IGDCC4 – immunoglobulin superfamily DCC subclass member 4 in Sus scrofa

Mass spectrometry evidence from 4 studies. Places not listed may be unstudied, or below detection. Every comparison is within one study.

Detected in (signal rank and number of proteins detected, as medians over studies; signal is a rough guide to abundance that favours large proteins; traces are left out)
blood plasma: no. 660 of 1000 (1 study)
pituitary gland: no. 2500 of 6400 (1 study)
longissimus dorsi muscle: no. 2500 of 5100 (1 study)

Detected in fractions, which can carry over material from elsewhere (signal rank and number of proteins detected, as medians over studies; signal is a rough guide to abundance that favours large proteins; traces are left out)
blood plasma, depleted of abundant proteins: no. 330 of 1100 (1 study)

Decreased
6 months vs 0 months old, large-body Lijiang pigs — longissimus dorsi muscle of large-body Lijiang pigs — quantified only in large 0 mo (n=3)
6 months vs 0 months old, small-body Lijiang pigs — longissimus dorsi muscle of small-body Lijiang pigs — quantified only in small 0 mo (n=3)